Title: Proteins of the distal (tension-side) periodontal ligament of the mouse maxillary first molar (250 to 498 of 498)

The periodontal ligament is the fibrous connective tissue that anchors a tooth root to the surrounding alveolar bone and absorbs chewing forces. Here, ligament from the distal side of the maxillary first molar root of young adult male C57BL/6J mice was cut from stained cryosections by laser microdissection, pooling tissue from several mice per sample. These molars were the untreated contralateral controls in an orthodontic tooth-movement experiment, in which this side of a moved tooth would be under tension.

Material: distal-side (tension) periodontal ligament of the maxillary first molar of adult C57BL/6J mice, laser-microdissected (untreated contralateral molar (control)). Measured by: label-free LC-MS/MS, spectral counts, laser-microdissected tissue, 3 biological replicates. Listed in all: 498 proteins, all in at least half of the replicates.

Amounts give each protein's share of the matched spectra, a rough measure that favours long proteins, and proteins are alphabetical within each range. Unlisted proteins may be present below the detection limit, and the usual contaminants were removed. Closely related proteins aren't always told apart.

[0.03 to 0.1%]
Acp5 [Q05117]
Acta1 [P68134]
Actn4 [P57780]
Adk [P55264]
Ak1 [Q9R0Y5]
Akr1b1 [P45376]
Aldh3a1 [P47739]
Anxa11 [P97384]
Anxa4 [P97429]
Apoa4 [P06728]
Arpc2 [Q9CVB6]
Cald1 [E9QA15]
Cap1 [P40124]
Capzb [P47757]
Cavin1 [O54724]
Cct2 [P80314]
Cct3 [P80318]
Cct8 [P42932]
Cd44 [P15379]
Cd9 [P40240]
Cnn3 [Q9DAW9]
Col28a1 [Q2UY11]
Copb1 [Q9JIF7]
Copg1 [Q9QZE5]
Coro1c [Q9WUM4]
Crtap [Q9CYD3]
Cs [Q9CZU6]
Cycs [P62897]
Decr1 [Q9CQ62]
Dhx9 [O70133]
Dlat [Q8BMF4]
Dld [O08749]
Dlst [Q9D2G2]
Dnm2 [P39054]
Eef1d [P57776]
Ehd2 [Q8BH64]
Eif5a [P63242]
Emilin1 [Q99K41]
Eprs1 [Q8CGC7]
Erp29 [P57759]
Fn1 [P11276]
Fscn1 [Q61553]
Fth1 [P09528]
Ftl1 [P29391]
H2ac4 [C0HKE1]
Hnrnpa1 [P49312]
Hnrnpf [Q9Z2X1]
Hnrnph1 [O35737]
Hrg [Q9ESB3]
Hsp90aa1 [P07901]
Hspe1 [Q64433]
Hspg2 [Q05793]
Itgb1 [P09055]
Macroh2a2 [Q8CCK0]
Myof [Q69ZN7]
P3h1 [Q3V1T4]
Pdhb [Q9D051]
Pdlim5 [Q8CI51]
Pebp1 [P70296]
Pls3 [Q99K51]
Psmd11 [Q8BG32]
Ptgis [O35074]
Pvalb [P32848]
Pycr2 [Q922Q4]
Pygb [Q8CI94]
Rab14 [Q91V41]
Rab5c [P35278]
Rac1 [P63001]
Rbmxl1 [Q91VM5]
Rpl12 [P35979]
Rpl18 [P35980]
Rpl26 [P61255]
Rpl34 [Q9D1R9]
Rpl35a [O55142]
Rpl4 [Q9D8E6]
Rpl7 [P14148]
Rpl8 [P62918]
Rpl9 [P51410]
Rps10 [P63325]
Rps11 [P62281]
Rps12 [P63323]
Rps2 [P25444]
Rps20 [P60867]
Rps24 [P62849]
Rps28 [P62858]
Rps5 [P97461]
Rps7 [P62082]
S100a11 [P50543]
S100a6 [P14069]
Sar1a [P36536]
Sec11a [Q9R0P6]
Sec22b [O08547]
Septin7 [O55131]
Serpinb6 [Q60854]
Slc25a3 [Q8VEM8]
Snrpb [P27048]
Snrpd3 [P62320]
Snrpe [P62305]
Sptan1 [P16546]
Sptbn1 [Q62261]
Srm [Q64674]
Ssr1 [Q9CY50]
Tgm2 [P21981]
Thbs1 [P35441]
Thbs3 [Q05895]
Tmed9 [Q99KF1]
Tppp3 [Q9CRB6]
Tubb3 [Q9ERD7]
Anti-H5N1 hemagglutinin monoclonal anitbody H5M9 heavy chain (U5LP42)
Uggt1 [Q6P5E4]
Vps35 [Q9EQH3]
Vwa5a [Q99KC8]
Ywhaq [P68254]

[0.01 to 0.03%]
Acaa2 [Q8BWT1]
Acadl [P51174]
Actr2 [P61161]
Aldh18a1 [Q9Z110]
Anp32a [O35381]
Anxa7 [Q07076]
Ap2m1 [P84091]
Aqp1 [Q02013]
Arf5 [P84084]
Arl6ip5 [Q8R5J9]
Arpc1b [Q9WV32]
Atic [Q9CWJ9]
Atp1a1 [Q8VDN2]
Atp5f1c [Q91VR2]
Cacna1a [P97445]
Calu [O35887]
Cand1 [Q6ZQ38]
Capn2 [O08529]
Capns1 [O88456]
Cct6a [P80317]
Cdc42 [P60766]
Clic1 [Q9Z1Q5]
Col2a1 [P28481]
Colgalt1 [Q8K297]
Crabp1 [P62965]
Csrp1 [P97315]
Ctnnd1 [P30999]
Cyb5r3 [Q9DCN2]
Ddx17 [Q501J6]
Eci1 [P42125]
Eef1b [O70251]
Elavl1 [P70372]
Esyt1 [Q3U7R1]
Etfa [Q99LC5]
F10 [O88947]
F2 [P19221]
Ganab [Q8BHN3]
Gc [P21614]
Gpx7 [Q99LJ6]
Gstp1 [P19157]
Hadh [Q61425]
Hadha [Q8BMS1]
Hsd17b10 [O08756]
Hspa9 [P38647]
Hyou1 [Q9JKR6]
Ibsp [Q61711]
Idh1 [O88844]
Idh3a [Q9D6R2]
Igkc [P01837]
Ilk [O55222]
Itih1 [Q61702]
Kpnb1 [P70168]
Lamc1 [P02468]
Lamp1 [P11438]
Ldhb [P16125]
Lgals3 [P16110]
Lrpap1 [P55302]
Lta4h [P24527]
Lyz2 [P08905]
Mmp2 [P33434]
Myh10 [Q61879]
Myo1c [Q9WTI7]
Myo1d [Q5SYD0]
Nedd4 [P46935]
Niban2 [Q8R1F1]
Oat [P29758]
Oxct1 [Q9D0K2]
Pabpn1 [Q8CCS6]
Pafah1b2 [Q61206]
Pdha1 [P35486]
Phb2 [O35129]
Picalm [Q7M6Y3]
Plg [P20918]
Pnp [P23492]
Ppp1ca [P62137]
Praf2 [Q9JIG8]
Prdx3 [P20108]
Prdx4 [O08807]
Prelp [Q9JK53]
Psma4 [Q9R1P0]
Psmb2 [Q9R1P3]
Psmc3 [O88685]
Psmd8 [Q9CX56]
Ptk7 [Q8BKG3]
Kininogen, LMW (Q7M084)
Rab1b [Q9D1G1]
Rab6a [P35279]
Ran [P62827]
Rap1a [P62835]
Rhoa [Q9QUI0]
Rpl17 [Q9CPR4]
Rpl19 [P84099]
Rpl23a [P62751]
Rpl28 [P41105]
Rpl29 [P47915]
Rpl3 [P27659]
Rpl38 [Q9JJI8]
Rpl5 [P47962]
Rplp2 [P99027]
Rps17 [P63276]
Rps27 [Q6ZWU9]
S100a10 [P08207]
Sec24d [Q6NXL1]
Sec61a1 [P61620]
Septin2 [P42208]
Serpinc1 [P32261]
Sf3b3 [Q921M3]
Slc25a11 [Q9CR62]
Slc25a12 [Q8BH59]
Snrpa [Q62189]
Srsf6 [Q3TWW8]
Srsf7 [Q8BL97]
Ssr3 [Q9DCF9]
Surf4 [Q64310]
Taldo1 [Q93092]
Tardbp [Q921F2]
Tcp1 [P11983]
Tmed2 [Q9R0Q3]
Tmem109 [Q3UBX0]
Tnc [Q80YX1]
Tpm1 [P58771]
Tubb2a [Q7TMM9]
Tufm [Q8BFR5]
Uso1 [Q9Z1Z0]
Vdac3 [Q60931]
Xdh [Q00519]
Ywhah [P68510]

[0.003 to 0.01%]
Ap2b1 [Q9DBG3]
Cp [Q61147]
Ctsk [P55097]
Entpd3 [Q8BFW6]
Ndufs1 [Q91VD9]
Prkdc [P97313]
Psma6 [Q9QUM9]
Rpl18a [P62717]
Ttr [P07309]